## Calpain-2 catalytic subunit (B2RCM3) in Homo sapiens

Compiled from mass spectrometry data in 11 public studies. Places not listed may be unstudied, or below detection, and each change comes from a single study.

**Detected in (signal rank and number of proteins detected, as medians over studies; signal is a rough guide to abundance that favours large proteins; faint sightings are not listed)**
GAMG cells; no. 570 of 7400 (1 study)
thrombus; no. 430 of 2300 (1 study)
EBC-1 cells; no. 960 of 7100 (1 study)
coronary artery smooth muscle cells; no. 740 of 3600 (2 studies, 240 to 1200)
HMC3 cells; no. 2200 of 8200 (1 study)
interventricular septum; no. 2000 of 5400 (1 study)
T24 cells; no. 2800 of 5700 (1 study)
HepG2 cells; no. 4700 of 7800 (1 study)

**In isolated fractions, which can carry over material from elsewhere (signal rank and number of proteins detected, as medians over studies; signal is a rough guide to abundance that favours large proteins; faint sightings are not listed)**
MDA-MB-231 cells, extracellular vesicles; no. 240 of 2100 (1 study)
MCF10A cells, extracellular vesicles; no. 370 of 2100 (1 study)
brain microvascular endothelial cells, culture medium; no. 450 of 1700 (1 study)

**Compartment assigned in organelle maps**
cytosol; HEK293 cells